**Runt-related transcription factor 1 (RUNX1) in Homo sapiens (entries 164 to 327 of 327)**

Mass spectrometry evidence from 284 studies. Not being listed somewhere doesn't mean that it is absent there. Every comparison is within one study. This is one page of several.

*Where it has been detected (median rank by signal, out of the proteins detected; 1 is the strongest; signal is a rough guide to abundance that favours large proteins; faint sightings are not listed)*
* SK-MEL-2 cells [#4600 of 6600 (1 study)]
* HCT116 cells [#5300 of 8700 (5 studies, 3800 to 5400)]
* WM239A cells [#4800 of 7200 (1 study)]
* Calu-3 cells (Homo sapiens with Severe acute respiratory syndrome coronavirus 2) [#5000 of 7400 (3 studies, 4000 to 5000)]
* Calu-3 cells [#5000 of 7400 (2 studies, 4900 to 5000)]
* glioma stem cells [#5300 of 8500 (2 studies, 4200 to 6500)]
* cultured breast cell line [#4900 of 6900 (1 study)]
* SW1463 cells [#5400 of 8600 (1 study)]
* colon organoids [#5100 of 7500 (1 study)]
* HepG2 cells [#5400 of 8200 (4 studies, 2500 to 5700)]
* Huh7 cells [#5600 of 9000 (2 studies, 4100 to 7200)]
* DLD-1 cells [#5800 of 9300 (2 studies, 5500 to 6100)]
* gastric cancer cell lines [#5200 of 7500 (1 study)]
* embryoid bodies [#6000 of 8900 (1 study)]
* SH-SY5Y cells [#5900 of 8400 (1 study)]
* kidney tubular epithelial cells [#6400 of 9200 (1 study)]

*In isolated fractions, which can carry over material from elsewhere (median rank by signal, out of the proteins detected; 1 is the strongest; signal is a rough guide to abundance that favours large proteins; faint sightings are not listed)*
* REH cells, nucleus [#320 of 1400 (1 study)]
* RS4;11 cells, cell surface [#530 of 2600 (1 study)]
* SEM cells, cell surface [#610 of 2400 (1 study)]
* BEL-1 cells, cell surface [#600 of 2300 (1 study)]
* BLaER1 cells, chromatin [#1100 of 4800 (1 study)]
* KBM-7 cells, chromatin [#970 of 3200 (1 study)]
* engineered vascular tissue, ECM-enriched extract (guanidine) [#1600 of 7800 (1 study)]

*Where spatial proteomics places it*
* nucleus [NCI-H1975 cells, NCI-H2009 cells, NCI-H727 cells, SGBS preadipocytes, U2OS cells]
* chromatin [U2OS cells, THP-1 cells]

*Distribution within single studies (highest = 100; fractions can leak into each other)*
* haematopoietic and lymphoid cancer cell lines 100, urinary tract cancer cells 55, upper aerodigestive tract cancer cell lines 49, kidney cancer cell lines 48, down to prostate cancer cell lines 14
* HCC1954 cells 100, BT-549 cells 89, HCC1937 cells 76, HCC70 cells 74, down to LCC2 cells 40
* HCC1143 cells 100, SUM149PT cells 88, HCC38 cells 75, BT-20 cells 74, down to MCF7 cells 43
* RS4;11 cells cell surface 100, SEM cells cell surface 79, BEL-1 cells cell surface 71, SUP-B15 cells cell surface 46, down to EBV B lymphoblastoid cells cell surface 10
* HEL92.1.7 cells 100, RS4;11 cells 76, Kasumi-1 cells 54, MV4-11 cells 41, down to OCI-AML3 cells 10
* KYSE-270 cells 100, SU.86.86 cells 99
* Jurkat cells 100, CAL-33 cells 18, HEK293T cells 2, SK-N-AS cells 1
* SNU-182 cells 100, PH5CH hepatocytes 53, SNU-387 cells 53, HepG2 cells 27, down to HuH-6 cells 8
* Jurkat cells 100, SK-MEL-147 cells 51, K562 cells 28, LPS141 cells 25, down to MCF7 cells 3
* Jurkat cells 100, MCF7 cells 2, GAMG cells 1, K562 cells 1, down to HEK293 cells 1
* SNU-182 cells 100, PH5CH cells 53, SNU-387 cells 52, HepG2 cells 27, down to Huh-6 cells 8
* GIN8 cells 100, GIN31 cells 52, astrocytes 45, GIN28 cells 38

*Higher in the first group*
* riboflavin-deficient vs 1 µM riboflavin medium, 144 h — human A375 melanoma cells — 1.5× (n=5)
* CR-1-31-B (10 nM, 36 h) vs DMSO — human A375 melanoma cells — 1.9× (n=4)
* BRAF-inhibitor-resistant A375R vs parental A375, both DMSO-treated — BRAF-inhibitor-resistant human A375R melanoma cells selected with PLX4032 vs human A375 melanoma cells — 1.8× (n=4)
* embryoid body differentiation vs undifferentiated stem cells — embryoid bodies differentiated from human HS980 embryonic stem cells vs human HS980 embryonic stem cells — 1.3× (n=3)
* high-irradiance blue light vs dark control — human HaCaT keratinocytes — quantified only in blue light (n=3)
* high-irradiance red light vs dark control — human HaCaT keratinocytes — quantified only in red light (n=4)
* KRAS G12D vs wild-type KRAS expression — human HEK293 Flp-In T-REx cells with tetracycline-induced KRAS-APEX2 fusion — 1.6× (n=3)
* KRAS G13D vs wild-type KRAS expression — human HEK293 Flp-In T-REx cells with tetracycline-induced KRAS-APEX2 fusion — 1.7× (n=3)
* ATP5F1B knockout vs wild type — human HEK293 cells — 2× (n=3)
* SDHA knockout vs control — human HEK293 cells — 2.3× (n=3)
* hypoxia (1% O2, 1 week) vs normoxia (21% O2) — human HEK293 wild-type cells — 3.9× (n=3)
* MLN4924 (2 µM, 24 h) vs DMSO — human HEK293T cells — 2.1× (n=3)
* iPSC-derived endothelial cells (day 21) vs undifferentiated iPSCs — human iPSC-derived endothelial cells vs human induced pluripotent stem cells — quantified only in iEC (n=3)
* day 17 of differentiation vs day 0 — human induced pluripotent stem cells differentiated into keratinocytes in culture — quantified only in Day 17 (n=5)
* passage 0 vs day 17 of differentiation — human induced pluripotent stem cells differentiated into keratinocytes in culture — 2.6× (n=5)
* chronic BRAF-inhibitor resistant vs parental, both DMSO-treated — human K029A melanoma cells — 30× (n=3)
* differentiation day 1 (24 h) vs proliferating myoblasts (day -1) — immortalized human KM155C25 skeletal muscle satellite cells — 1.4× (n=3)
* differentiation day 2 (48 h) vs proliferating myoblasts (day -1) — immortalized human KM155C25 skeletal muscle satellite cells — 1.5× (n=3)
* differentiation day 3 (72 h) vs proliferating myoblasts (day -1) — immortalized human KM155C25 skeletal muscle satellite cells — 1.6× (n=3)
* differentiation day 4 (96 h) vs proliferating myoblasts (day -1) — immortalized human KM155C25 skeletal muscle satellite cells — 1.5× (n=3)
* lung tumor vs normal tumor-adjacent tissue — lung tissue of non-small cell lung cancer patients — 1.8× (n=25)
* TGFb vs serum-free medium alone — human LX2 hepatic stellate cells — 2.2× (n=3)
* TGF-β1 vs untreated — human LX-2 hepatic stellate cell line lysates — 2× (n=6)
* IFNγ (250 U/ml, 48 h) vs untreated — human MD55A3 melanoma cells — 7.5× (n=2)
* PMA (96 h) vs untreated — human MO3.13 oligodendroglial cell line — 3.6× (n=3)
* PMA vs untreated — human MO3.13 oligodendroglial cell line — 3.8× (n=3)
* wheldone (1 µM, 24 h) vs DMSO — human OVCAR3 ovarian cancer cells — 1.6× (n=3)
* 500 nM brequinar (7 days) vs DMSO — human PaTu-8902 pancreatic cancer cells — 1.4× (n=3)
* TBXT-inhibiting DARPin D4 vs control DARPin E3_5, both with non-targeting sgRNA — human UM-Chor1 chordoma cells expressing Cas9 — 1.5× (n=3)
* 100 mM ethanol for 48 h vs untreated — human VL-17A cells (HepG2 derivative overexpressing alcohol dehydrogenase and CYP2E1) — 1.7× (n=5)

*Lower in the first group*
* EBV infection (2 days) vs uninfected — primary B cells isolated from human peripheral blood and cultured — 2.5× (n=3)
* EBV infection (4 days) vs uninfected — primary B cells isolated from human peripheral blood and cultured — 3.1× (n=3)
* EBV infection (7 days) vs uninfected — primary B cells isolated from human peripheral blood and cultured — 2.5× (n=3)
* EBV infection (14 days) vs uninfected — primary B cells isolated from human peripheral blood and cultured — 2.9× (n=3)
* EBV infection (28 days) vs uninfected — primary B cells isolated from human peripheral blood and cultured — 4.4× (n=3)
* differentiated cells vs stem cells — differentiated epithelial cells of human colon organoids grown in vitro vs stem cells of human colon organoids grown in vitro — 1.9× (n=3)
* goblet cells vs stem cells — goblet cells of human colon organoids grown in vitro vs stem cells of human colon organoids grown in vitro — 1.6× (n=3)
* gefitinib-resistant HCC827/GR vs parental HCC827 — human HCC827 lung adenocarcinoma cells — 1.9× (n=3)
* Inflachromene (5 days) vs untreated — proliferative early-passage human IMR90 lung fibroblasts — 1.9× (n=3)
* DMAG-17 (3 days) vs untreated — proliferative early-passage human IMR90 lung fibroblasts — 1.6× (n=3)
* iPSC 201B7 vs parental dermal fibroblasts — human induced pluripotent stem cells 201B7 vs human dermal fibroblasts HDF1388 in culture — quantified only in Fibroblasts (n=3)
* pitavastatin (24 h) vs DMSO, in BRAF-inhibitor resistant cells — human K029A melanoma cells — 1.3× (n=3)
* heat shock (0 h recovery) vs mock shock — NP-40-soluble proteins of human K562 cells — 1.4× (n=3)
* heat shock (1 h recovery) vs mock shock — NP-40-soluble proteins of human K562 cells — 1.3× (n=3)
* A-83-01 vs no inhibitor, both with TGFb — human LX2 hepatic stellate cells — 1.8× (n=3)
* palbociclib (7 days) vs DMSO, in serum-containing medium — human MDA-MB-231 breast cancer cells — 2.3× (n=2)
* palbociclib (7 days) vs DMSO, serum-free medium for the last 24 h — human MDA-MB-231 breast cancer cells — 2× (n=3)
* WEHI-092 (10 µM, 24 h) vs DMSO — human MiaPaCa-2 pancreatic cancer cells — 2× (n=5)
* IGF1 supplementation vs none, day 3 of differentiation — primary human myotubes differentiated in culture from skeletal muscle myoblasts in serum-free medium — 1.7× (n=4)
* IGF1 supplementation vs none, day 5 of differentiation — primary human myotubes differentiated in culture from skeletal muscle myoblasts in serum-free medium — 1.8× (n=4)
* IGF1 supplementation vs none, day 7 of differentiation — primary human myotubes differentiated in culture from skeletal muscle myoblasts in serum-free medium — 1.7× (n=4)
* IGF1 supplementation vs none, day 8 of differentiation — primary human myotubes differentiated in culture from skeletal muscle myoblasts in serum-free medium — 1.8× (n=4); this study has 3 more such comparisons
* IFN-γ (48 h) vs no IFN-γ, both with negative control siRNA — human NCI-H1944 lung adenocarcinoma cells — 1.6× (n=3)
* DOT1L inhibitor vs DMSO — human OCI-Ly8 diffuse large B cell lymphoma cells — 1.7× (n=4)
* RMC-7977 (168 h) vs DMSO — human PANC-1 pancreatic cancer cells — 1.7× (n=3)
* day 3 vs day 0 of neuronal induction, 2D culture — human ReNcell neural stem cells differentiated into neurons — 1.6× (n=2)
* day 18 vs day 0 of neuronal induction, 2D culture — human ReNcell neural stem cells differentiated into neurons — 2.1× (n=2)
* day 18 vs day 0 of neuronal induction, 3D culture — human ReNcell neural stem cells differentiated into neurons — 1.4× (n=2)
* 10 µM TBBPA vs DMSO (8 days) — in vitro differentiated human SGBS adipocytes — quantified only in DMSO 8 days (n=4)
* hypoxia vs normoxia, both at pH 6.4 — human SW1222 colorectal cancer cells — 2.8× (n=3)
* Semliki Forest virus infection vs mock — human THP-1 cells — 1.6× (n=4)
* MVA infection (12 h) vs mock-infected (12 h) — PMA-differentiated human THP-1 macrophages — 1.4× (n=2)
* MVA infection with cytosine arabinoside (12 h) vs mock-infected (12 h) — PMA-differentiated human THP-1 macrophages — 1.4× (n=2)

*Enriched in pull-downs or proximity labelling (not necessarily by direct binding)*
* TCL1A antibody pull-down vs IgG isotype control — immunoprecipitates from human chronic lymphocytic leukemia cells vs immunoprecipitates from human B-cell lysates — quantified only in CLL TCL1A IP (n=3)
* PU.1-BirA vs NLS-BirA — BirA fusion streptavidin pull-downs from human CTV-1 cells — 2.7× (n=3)
* guanidine-extracted ECM-enriched fraction vs tissue lysis buffer soluble fraction — engineered vascular tissues (fibrin-based 3D hydrogels) from primary human aortic smooth muscle cells, deglycosylated — 5.4× (n=7)
* RING1B pull-down vs IgG control, cycling cells — anti-RING1B pull-downs from human fibroblasts vs anti-IgG pull-downs from human fibroblasts — quantified only in Cycling RING1B (n=3)
* RING1B pull-down vs IgG control, quiescent cells — anti-RING1B pull-downs from human fibroblasts vs anti-IgG pull-downs from human fibroblasts — quantified only in Quiescent RING1B (n=3)
* PRICKLE2 miniTurboID vs miniTurboID alone — streptavidin pull-downs of biotinylated proteins from human HEK293 T-REx cells expressing miniTurboID-V5 — 3× (n=5)
* MYB ChIP vs IgG ChIP, both DMSO-treated — ChIP pull-downs of crosslinked chromatin from human Jurkat cells — 2.8× (n=4)
* MYB ChIP vs IgG ChIP, both dTAG-treated — ChIP pull-downs of crosslinked chromatin from human Jurkat cells — 2.7× (n=4)
* GFP-LSD1 pull-down vs control pull-down — anti-GFP pull-downs from nuclear extracts of human K562 cells — 2.8× (n=3)
* Menin-GFP pull-down vs control beads, untreated — anti-GFP pull-downs from nuclear extracts of human MOLM13 cells expressing Menin-GFP — quantified only in Menin-GFP (n=2)
* RUNX1 ChIP-SICAP vs IgG control — anti-RUNX1 ChIP-SICAP pull-downs from human MUTZ-3 leukemia cells vs anti-IgG ChIP-SICAP pull-downs from human MUTZ-3 leukemia cells — quantified only in RUNX1 bait (n=2)
* EVI1 IP vs IgG IP, in 4x PLASS control cells — anti-EVI1 immunoprecipitates from nuclear lysates of human MUTZ3 cells vs IgG control immunoprecipitates from nuclear lysates of human MUTZ3 cells — quantified only in EVI1 IP PLASS (n=3)
* EVI1 IP vs IgG IP, in 4x PLDLS cells — anti-EVI1 immunoprecipitates from nuclear lysates of human MUTZ3 cells vs IgG control immunoprecipitates from nuclear lysates of human MUTZ3 cells — quantified only in EVI1 IP PLDLS (n=3)
* C/EBPα p42-BirA vs BirA alone — neutravidin pull-downs of biotinylated proteins from human NB4 cells expressing BirA ligase — 12× (n=8)
* C/EBPα p30-BirA vs BirA alone — neutravidin pull-downs of biotinylated proteins from human NB4 cells expressing BirA ligase — 5.1× (n=4)
* anti-phospho-STAT3 (Y705) pull-down vs IgG control pull-down, scrambled siRNA — pull-downs from human primary CD4+ T cells differentiated in culture into Th17 cells — quantified only in Scrambled pSTAT3 (n=4)
* SMANTIS pulldown in NTC cells vs SMANTIS knockout cells — SMANTIS antisense-oligonucleotide pull-downs from UV-crosslinked human THP-1 monocytic cells — 4× (n=4)
* GFP-TPX2 pull-down vs GFP alone — anti-GFP pull-downs from human U2OS cells — quantified only in GFP-TPX2 (n=3)
* myc-BirA*-TLE1 proximity labelling vs myc-BirA* alone — streptavidin pull-downs from human U2OS cells expressing myc-BirA* constructs — quantified only in TLE1 bait (n=2)
* myc-BirA*-TLE3 proximity labelling vs myc-BirA* alone — streptavidin pull-downs from human U2OS cells expressing myc-BirA* constructs — quantified only in TLE3 bait (n=2)
* MX2-TurboID fusion vs TurboID released from MX2 (T2A control), both infected with HSV-1 — streptavidin pull-downs of biotinylated proteins from human U87-MG cells expressing doxycycline-induced MX2 constructs with TurboID — quantified only in MX2 HSV-1 (n=4)

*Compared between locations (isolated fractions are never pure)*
* nucleus vs cytosol, resting cells — Homo sapiens CD4+ T cells — 5.8× higher (n=3)
* immortalized HCMEC/D3 cells vs primary HBMVEC — Homo sapiens — 1.6× higher (n=3)
* nuclear fraction vs cytoplasmic fraction — Homo sapiens HEK293F cells — quantified only in nucleus input (n=4)
* HepG2 cells vs PH5CH hepatocytes — Homo sapiens — 2× lower (n=3)
* HLE cells vs PH5CH hepatocytes — Homo sapiens — 4.5× lower (n=3)
* 100,000 g pellet vs 10,000 g pellet — extracellular vesicles from conditioned medium of human Jurkat cells — 2× lower (n=3)
* RS4;11 B-ALL cells vs EBV B lymphoblastoid cells — Homo sapiens cell surface — 9.1× higher (n=3)

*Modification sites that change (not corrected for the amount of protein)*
* K24 acetylation (Q01196): HDAC3 knockout with catalytically inactive HDAC3 vs wild type — human HAP1 cells — 2.4× lower (n=3)
* K43 acetylation (Q01196): MS-275 (3 µM, 24 h) vs untreated — human HAP1 cells — 1.5× lower (n=3)
* S21 phosphorylation (Q01196): MRTX1257 (72 h) vs DMSO — human NCI-H358 lung cancer cells — 1.5× higher (n=4)
* S21 phosphorylation (Q01196): Salmonella infection (30 min) vs uninfected — human HCT116 cells — 1.5× lower (n=3)
* S21 phosphorylation (Q01196): monkeypox virus infection (24 h) vs mock — human foreskin fibroblast HFF-1 cells — 2.9× lower (n=5)
* S21 phosphorylation (Q01196): MRTX1257 (24 h) vs DMSO — human MIA PaCa-2 pancreatic cancer cells — 1.4× lower (n=4)
* S21 phosphorylation (Q01196): lapatinib (24 h) vs DMSO — human OE19 oesophageal adenocarcinoma cells — 2.3× lower (n=3)
* S21 phosphorylation (Q01196): USP7 inhibitor (2 h) vs untreated — human retinal pigment epithelial cells — 1.4× lower (n=3)
* S21 phosphorylation (Q01196): USP7 inhibitor (4 h) vs untreated — human retinal pigment epithelial cells — 1.3× lower (n=2)
* S21 phosphorylation (Q01196): DYRK1A(WT)-SFB overexpression vs parental — human RPE-1 retinal pigment epithelial cells — 2.1× lower (n=4)
* S21 phosphorylation (Q01196): kinase-dead DYRK1A(K188R)-SFB vs wild-type DYRK1A-SFB overexpression — human RPE-1 retinal pigment epithelial cells — 2.3× higher (n=4)
* S21 phosphorylation (Q01196): LB-100 (4 µM, 12 h) vs untreated — human SW-480 colorectal adenocarcinoma cells — 1.8× lower (n=4)
* S21 phosphorylation (Q01196): MRTX1257 (24 h) vs DMSO — human SW837 colorectal cancer cells — 1.3× lower (n=4)
* S212 phosphorylation (Q01196): 10% serum (10 min) vs untreated — human cardiac myocytes (HCM) in culture — 1.5× lower (n=4)
* S212 phosphorylation (Q01196): DYRK1B-SFB overexpression (doxycycline, 36 h) vs DYRK1B control line — human RPE1 epithelial cells — 1.5× higher (n=2)
* S212 phosphorylation (Q01196): 2 µM rosiglitazone vs solvent control — differentiated human SGBS adipocytes at day 12 — 2.7× lower (n=4)
* S212 phosphorylation (Q01196): SCF (8 min) vs untreated — human skin-derived mast cells cultured from skin — 3.1× lower (n=3)
* S249 phosphorylation (Q01196): 10% serum (10 min) vs untreated — human DLD-1 cells — 28× lower (n=4)
* S249 phosphorylation (Q01196): 10% serum (10 min) vs untreated — human HaCaT cells — 640× lower (n=4)
* S249 phosphorylation (Q01196): activation for 6 h vs unstimulated — human Jurkat T cells — 3× higher (n=3)
* S276 phosphorylation (Q01196): activation for 6 h vs unstimulated — human Jurkat T cells — 3.1× higher (n=3)
* S276 phosphorylation (Q01196): activation for 18 h vs unstimulated — human Jurkat T cells — 2.4× lower (n=3)
* T14 phosphorylation (Q01196): 30 min anti-IgM stimulation vs unstimulated, both with DMSO solvent — human BL-2 Burkitt lymphoma cells — 1.4× lower (n=2)
* T14 phosphorylation (Q01196): MRTX1257 (24 h) vs DMSO — human NCI-H358 lung cancer cells — 1.8× higher (n=4)
* T14 phosphorylation (Q01196): MRTX1257 (72 h) vs DMSO — human NCI-H358 lung cancer cells — 1.4× higher (n=4)
* T14 phosphorylation (Q01196): monkeypox virus infection (24 h) vs mock — human foreskin fibroblast HFF-1 cells — 2.9× lower (n=5)
* T14 phosphorylation (Q01196): 10% serum (10 min) vs untreated — human ML-1 cells — 1.9× lower (n=4)
* T14 phosphorylation (Q01196): lapatinib (24 h) vs DMSO — human OE19 oesophageal adenocarcinoma cells — 2× lower (n=3)
* T14 phosphorylation (Q01196): USP7 inhibitor (2 h) vs untreated — human retinal pigment epithelial cells — 1.7× lower (n=3)
* T14 phosphorylation (Q01196): USP7 inhibitor (4 h) vs untreated — human retinal pigment epithelial cells — 1.5× lower (n=2)
* T14 phosphorylation (Q01196): okadaic acid vs untreated — human retinal pigment epithelial cells — 1.4× lower (n=3)
* T14 phosphorylation (Q01196): DYRK1A(WT)-SFB overexpression vs parental — human RPE-1 retinal pigment epithelial cells — 1.6× lower (n=4)
* T14 phosphorylation (Q01196): kinase-dead DYRK1A(K188R)-SFB vs wild-type DYRK1A-SFB overexpression — human RPE-1 retinal pigment epithelial cells — 1.6× higher (n=4)
* T14 phosphorylation (Q01196): LB-100 (4 µM, 12 h) vs untreated — human SW-480 colorectal adenocarcinoma cells — 1.6× lower (n=4)
* T14 and/or S21 phosphorylation (Q01196): ETC-159 (56 h) vs vehicle — orthotopic xenograft tumours of human HPAF-II pancreatic cancer cells in NSG mice — 1.8× lower (n=5)
* Y254 phosphorylation (Q01196): 10% serum (10 min) vs untreated — human DLD-1 cells — 2.8× lower (n=4)